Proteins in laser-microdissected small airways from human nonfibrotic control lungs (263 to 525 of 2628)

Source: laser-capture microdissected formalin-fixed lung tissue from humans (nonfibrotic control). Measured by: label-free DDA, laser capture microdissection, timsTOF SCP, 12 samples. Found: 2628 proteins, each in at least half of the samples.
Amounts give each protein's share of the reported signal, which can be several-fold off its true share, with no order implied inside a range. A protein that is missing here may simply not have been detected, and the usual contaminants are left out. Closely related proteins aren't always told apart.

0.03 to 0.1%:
gene	accession	protein name
A2ML1	A8K2U0	Alpha-2-macroglobulin-like protein 1
ACADVL	P49748	Very long-chain specific acyl-CoA dehydrogenase, mitochondrial
ACLY	P53396	ATP-citrate synthase
ACTR3	P61158	Actin-related protein 3
ADH1B	P00325	All-trans-retinol dehydrogenase [NAD(+)] ADH1B
AFDN	P55196	Afadin
AK1	P00568	Adenylate kinase isoenzyme 1
AKAP8	O43823	A-kinase anchor protein 8
AKR7A2	O43488	Aflatoxin B1 aldehyde reductase member 2
ALDH3A1	P30838	Aldehyde dehydrogenase, dimeric NADP-preferring
ALDH3B1	P43353	Aldehyde dehydrogenase family 3 member B1
ANK3	Q12955	Ankyrin-3
ANXA3	P12429	Annexin A3
AP1B1	Q10567	AP-1 complex subunit beta-1
APCS	P02743	Serum amyloid P-component
APOD	P05090	Apolipoprotein D
ARFGAP1	Q8N6T3	ADP-ribosylation factor GTPase-activating protein 1
ARHGAP18	Q8N392	Rho GTPase-activating protein 18
ARHGDIA	P52565	Rho GDP-dissociation inhibitor 1
ARPC4	P59998	Actin-related protein 2/3 complex subunit 4
ASL	P04424	Argininosuccinate lyase
ATP6V1A	P38606	V-type proton ATPase catalytic subunit A
BLVRB	P30043	Flavin reductase (NADPH)
BPIFB1	Q8TDL5	BPI fold-containing family B member 1
C1orf87	Q8N0U7	Uncharacterized protein C1orf87
CA1	P00915	Carbonic anhydrase 1
CAND1	Q86VP6	Cullin-associated NEDD8-dissociated protein 1
CANX	P27824	Calnexin
CAP1	Q01518	Adenylyl cyclase-associated protein 1
CAPN2	P17655	Calpain-2 catalytic subunit
CAPN7	Q9Y6W3	Calpain-7
CAPNS1	P04632	Calpain small subunit 1
CAPZB	P47756	F-actin-capping protein subunit beta
CCAR2	Q8N163	Cell cycle and apoptosis regulator protein 2
CCT5	P48643	T-complex protein 1 subunit epsilon
CCT6A	P40227	T-complex protein 1 subunit zeta
CCT7	Q99832	T-complex protein 1 subunit eta
CDC73	Q6P1J9	Parafibromin
CKAP4	Q07065	Cytoskeleton-associated protein 4
CLIC6	Q96NY7	Chloride intracellular channel protein 6
CNPY2	Q9Y2B0	Protein canopy homolog 2
COL2A1	P02458	Collagen alpha-1(II) chain
COL6A1	P12109	Collagen alpha-1(VI) chain
COL6A2	P12110	Collagen alpha-2(VI) chain
COPA	P53621	Coatomer subunit alpha
COPB2	P35606	Coatomer subunit beta'
COX5A	P20674	Cytochrome c oxidase subunit 5A, mitochondrial
CSTB	P04080	Cystatin-B
CTNNB1	P35222	Catenin beta-1
CTNND1	O60716	Catenin delta-1
CTTN	Q14247	Src substrate cortactin
DDB1	Q16531	DNA damage-binding protein 1
DDOST	P39656	Dolichyl-diphosphooligosaccharide--protein glycosyltransferase 48 kDa subunit
DEFA1	P59665	Neutrophil defensin 1
DHX15	O43143	ATP-dependent RNA helicase DHX15
DIAPH1	O60610	Protein diaphanous homolog 1
DNAH10	Q8IVF4	Dynein axonemal heavy chain 10
DNAH11	Q96DT5	Dynein axonemal heavy chain 11
DNAH9	Q9NYC9	Dynein axonemal heavy chain 9
DNAJB6	O75190	DnaJ homolog subfamily B member 6
DYNLRB1	Q9NP97	Dynein light chain roadblock-type 1
ECH1	Q13011	Delta(3,5)-Delta(2,4)-dienoyl-CoA isomerase, mitochondrial
ECM1	Q16610	Extracellular matrix protein 1
EEF1D	P29692	Elongation factor 1-delta
EEF1G	P26641	Elongation factor 1-gamma
EIF4A3	P38919	Eukaryotic initiation factor 4A-III
ELAVL1	Q15717	ELAV-like protein 1
EML2	O95834	Echinoderm microtubule-associated protein-like 2
EPRS1	P07814	Bifunctional glutamate/proline--tRNA ligase
ERLIN2	O94905	Erlin-2
ERP44	Q9BS26	Endoplasmic reticulum resident protein 44
EVPL	Q92817	Envoplakin
FASN	P49327	Fatty acid synthase
FNTA	P49354	Protein farnesyltransferase/geranylgeranyltransferase type-1 subunit alpha
GDI1	P31150	Rab GDP dissociation inhibitor alpha
GFPT1	Q06210	Glutamine--fructose-6-phosphate aminotransferase [isomerizing] 1
GLRX	P35754	Glutaredoxin-1
GNAI2	P04899	Guanine nucleotide-binding protein G(i) subunit alpha-2
GNB2	P62879	Guanine nucleotide-binding protein G(I)/G(S)/G(T) subunit beta-2
GOT1	P17174	Aspartate aminotransferase, cytoplasmic
H1-0	P07305	Histone H1.0
H1-2	P16403	Histone H1.2
H2AC6	Q93077	Histone H2A type 1-C
HADHA	P40939	Trifunctional enzyme subunit alpha, mitochondrial
HBD	P02042	Hemoglobin subunit delta
HNRNPA3	P51991	Heterogeneous nuclear ribonucleoprotein A3
HNRNPF	P52597	Heterogeneous nuclear ribonucleoprotein F
HNRNPH1	P31943	Heterogeneous nuclear ribonucleoprotein H
HNRNPH3	P31942	Heterogeneous nuclear ribonucleoprotein H3
HNRNPL	P14866	Heterogeneous nuclear ribonucleoprotein L
HSD17B4	P51659	Peroxisomal multifunctional enzyme type 2
HSPA4	P34932	Heat shock 70 kDa protein 4
HSPA4L	O95757	Heat shock 70 kDa protein 4L
HSPH1	Q92598	Heat shock protein 105 kDa
IARS2	Q9NSE4	Isoleucine--tRNA ligase, mitochondrial
IDE	P14735	Insulin-degrading enzyme
IGKC	P01834	Immunoglobulin kappa constant
ILF3	Q12906	Interleukin enhancer-binding factor 3
KHDRBS1	Q07666	KH domain-containing, RNA-binding, signal transduction-associated protein 1
LAP3	P28838	Cytosol aminopeptidase
LASP1	Q14847	LIM and SH3 domain protein 1
LCP1	P13796	Plastin-2
LDHA	P00338	L-lactate dehydrogenase A chain
LNPK	Q9C0E8	Endoplasmic reticulum junction formation protein lunapark
LRP1	Q07954	Prolow-density lipoprotein receptor-related protein 1
LRPPRC	P42704	Leucine-rich PPR motif-containing protein, mitochondrial
LTF	P02788	Lactotransferrin
LYN	P07948	Tyrosine-protein kinase Lyn
MACROH2A1	O75367	Core histone macro-H2A.1
MAP1A	P78559	Microtubule-associated protein 1A
MAPK1	P28482	Mitogen-activated protein kinase 1
MATR3	P43243	Matrin-3
MDH1	P40925	Malate dehydrogenase, cytoplasmic
MLF1	P58340	Myeloid leukemia factor 1
MT-CO2	P00403	Cytochrome c oxidase subunit 2
MUC5B	Q9HC84	Mucin-5B
MYL12B	O14950	Myosin regulatory light chain 12B
MYOF	Q9NZM1	Myoferlin
NHERF1	O14745	Na(+)/H(+) exchange regulatory cofactor NHE-RF1
NIPSNAP2	O75323	Protein NipSnap homolog 2
NME1	P15531	Nucleoside diphosphate kinase A
NPEPPS	P55786	Puromycin-sensitive aminopeptidase
NUDC	Q9Y266	Nuclear migration protein nudC
NUMA1	Q14980	Nuclear mitotic apparatus protein 1
PA2G4	Q9UQ80	Proliferation-associated protein 2G4
PCBP2	Q15366	Poly(rC)-binding protein 2
PDCD6IP	Q8WUM4	Programmed cell death 6-interacting protein
PDIA6	Q15084	Protein disulfide-isomerase A6
PEBP1	P30086	Phosphatidylethanolamine-binding protein 1
PFKL	P17858	ATP-dependent 6-phosphofructokinase, liver type
PGD	P52209	6-phosphogluconate dehydrogenase, decarboxylating
PIGR	P01833	Polymeric immunoglobulin receptor
POR	P16435	NADPH--cytochrome P450 reductase
POSTN	Q15063	Periostin
PPIB	P23284	Peptidyl-prolyl cis-trans isomerase B
PRKAR2A	P13861	cAMP-dependent protein kinase type II-alpha regulatory subunit
PRKCSH	P14314	Glucosidase 2 subunit beta
PSMA3	P25788	Proteasome subunit alpha type-3
PSMA5	P28066	Proteasome subunit alpha type-5
PSMA6	P60900	Proteasome subunit alpha type-6
PSMA7	O14818	Proteasome subunit alpha type-7
PSMB1	P20618	Proteasome subunit beta type-1
PSMB4	P28070	Proteasome subunit beta type-4
PSMB5	P28074	Proteasome subunit beta type-5
PSMB6	P28072	Proteasome subunit beta type-6
PSMD2	Q13200	26S proteasome non-ATPase regulatory subunit 2
PSME1	Q06323	Proteasome activator complex subunit 1
PTBP1	P26599	Polypyrimidine tract-binding protein 1
PTPRF	P10586	Receptor-type tyrosine-protein phosphatase F
PYGB	P11216	Glycogen phosphorylase, brain form
RAB1A	P62820	Ras-related protein Rab-1A
RAB6A	P20340	Ras-related protein Rab-6A
RAB7A	P51149	Ras-related protein Rab-7a
RAN	P62826	GTP-binding nuclear protein Ran
RNH1	P13489	Ribonuclease inhibitor
RNPEP	Q9H4A4	Aminopeptidase B
RPL11	P62913	Large ribosomal subunit protein uL5
RPL15	P61313	Large ribosomal subunit protein eL15
RPL18A	Q02543	Large ribosomal subunit protein eL20
RPL22	P35268	Large ribosomal subunit protein eL22
RPL23A	P62750	Large ribosomal subunit protein uL23
RPL31	P62899	Large ribosomal subunit protein eL31
RPL35A	P18077	Large ribosomal subunit protein eL33
RPL4	P36578	Large ribosomal subunit protein uL4
RPL5	P46777	Large ribosomal subunit protein uL18
RPL6	Q02878	Large ribosomal subunit protein eL6
RPL7	P18124	Large ribosomal subunit protein uL30
RPL7A	P62424	Large ribosomal subunit protein eL8
RPL8	P62917	Large ribosomal subunit protein uL2
RPS11	P62280	Small ribosomal subunit protein uS17
RPS14	P62263	Small ribosomal subunit protein uS11
RPS16	P62249	Small ribosomal subunit protein uS9
RPS25	P62851	Small ribosomal subunit protein eS25
RPS3A	P61247	Small ribosomal subunit protein eS1
RPS4X	P62701	Small ribosomal subunit protein eS4, X isoform
RPS9	P46781	Small ribosomal subunit protein uS4
RSPH4A	Q5TD94	Radial spoke head protein 4 homolog A
RTCB	Q9Y3I0	RNA-splicing ligase RtcB homolog
SARNP	P82979	SAP domain-containing ribonucleoprotein
SEC22B	O75396	Vesicle-trafficking protein SEC22b
SEPTIN9	Q9UHD8	Septin-9
SERPINA1	P01009	Alpha-1-antitrypsin
SERPINA12	Q8IW75	Serpin A12
SERPINB2	P05120	Plasminogen activator inhibitor 2
SF3B3	Q15393	Splicing factor 3B subunit 3
SFTPA2	Q8IWL1	Pulmonary surfactant-associated protein A2
SLC25A24	Q6NUK1	Mitochondrial adenyl nucleotide antiporter SLC25A24
SLC25A3	Q00325	Solute carrier family 25 member 3
SLC30A9	Q6PML9	Proton-coupled zinc antiporter SLC30A9, mitochondrial
SND1	Q7KZF4	Staphylococcal nuclease domain-containing protein 1
SNRPD2	P62316	Small nuclear ribonucleoprotein Sm D2
SPATA18	Q8TC71	Mitochondria-eating protein
SRRM2	Q9UQ35	Serine/arginine repetitive matrix protein 2
SRSF1	Q07955	Serine/arginine-rich splicing factor 1
SRSF2	Q01130	Serine/arginine-rich splicing factor 2
SRSF3	P84103	Serine/arginine-rich splicing factor 3
SRSF6	Q13247	Serine/arginine-rich splicing factor 6
SRSF7	Q16629	Serine/arginine-rich splicing factor 7
ST13	P50502	Hsc70-interacting protein
STIP1	P31948	Stress-induced-phosphoprotein 1
STOM	P27105	Stomatin
TEKT1	Q969V4	Tektin-1
TEKT2	Q9UIF3	Tektin-2
TF	P02787	Serotransferrin
TIAL1	Q01085	Nucleolysin TIAR
TLN1	Q9Y490	Talin-1
TMSB4X	P62328	Thymosin beta-4
TMT1A	Q9H8H3	Thiol S-methyltransferase TMT1A
TPM3	P06753	Tropomyosin alpha-3 chain
TPR	P12270	Nucleoprotein TPR
TRIM28	Q13263	Transcription intermediary factor 1-beta
TSTD1	Q8NFU3	Thiosulfate:glutathione sulfurtransferase
TYMP	P19971	Thymidine phosphorylase
UBE2V1	Q13404	Ubiquitin-conjugating enzyme E2 variant 1
UQCRC1	P31930	Cytochrome b-c1 complex subunit 1, mitochondrial
VAT1	Q99536	Synaptic vesicle membrane protein VAT-1 homolog
VDAC1	P21796	Non-selective voltage-gated ion channel VDAC1
VDAC2	P45880	Non-selective voltage-gated ion channel VDAC2
VPS13C	Q709C8	Intermembrane lipid transfer protein VPS13C
WDR1	O75083	WD repeat-containing protein 1
XRCC6	P12956	X-ray repair cross-complementing protein 6
YWHAG	P61981	14-3-3 protein gamma

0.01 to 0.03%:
symbol	protein id	protein
AARS1	P49588	Alanine--tRNA ligase, cytoplasmic
ACTN1	P12814	Alpha-actinin-1
CDH3	P22223	Cadherin-3
COL5A2	P05997	Collagen alpha-2(V) chain
CS	O75390	Citrate synthase, mitochondrial
DARS1	P14868	Aspartate--tRNA ligase, cytoplasmic
DDX5	P17844	Probable ATP-dependent RNA helicase DDX5
EHD4	Q9H223	EH domain-containing protein 4
ERP29	P30040	Endoplasmic reticulum resident protein 29
FLOT1	O75955	Flotillin-1
FLOT2	Q14254	Flotillin-2
GGH	Q92820	Gamma-glutamyl hydrolase
GLOD4	Q9HC38	Glyoxalase domain-containing protein 4
GNPDA1	P46926	Glucosamine-6-phosphate deaminase 1
GTF2I	P78347	General transcription factor II-I
HARS1	P12081	Histidine--tRNA ligase, cytoplasmic
HNRNPD	Q14103	Heterogeneous nuclear ribonucleoprotein D0
IMMT	Q16891	MICOS complex subunit MIC60
KTN1	Q86UP2	Kinectin
LZTFL1	Q9NQ48	Leucine zipper transcription factor-like protein 1
NANS	Q9NR45	N-acetylneuraminate-9-phosphate synthase
NIBAN2	Q96TA1	Protein Niban 2
ODAD4	Q96NG3	Outer dynein arm-docking complex subunit 4
OGDH	Q02218	2-oxoglutarate dehydrogenase complex component E1
PDHB	P11177	Pyruvate dehydrogenase E1 component subunit beta, mitochondrial
PFN2	P35080	Profilin-2
PGLS	O95336	6-phosphogluconolactonase
PLIN3	O60664	Perilipin-3
PRDX3	P30048	Thioredoxin-dependent peroxide reductase, mitochondrial
PSMB3	P49720	Proteasome subunit beta type-3
RPL10A	P62906	Large ribosomal subunit protein uL1
RPS19	P39019	Small ribosomal subunit protein eS19
RPS26	P62854	Small ribosomal subunit protein eS26
RPS5	P46782	Small ribosomal subunit protein uS7
SDHA	P31040	Succinate dehydrogenase [ubiquinone] flavoprotein subunit, mitochondrial
SET	Q01105	Protein SET
SFN	P31947	14-3-3 protein sigma
SPAG6	O75602	Sperm-associated antigen 6
SRP72	O76094	Signal recognition particle subunit SRP72
TMEM231	Q9H6L2	Transmembrane protein 231
TRABD	Q9H4I3	TraB domain-containing protein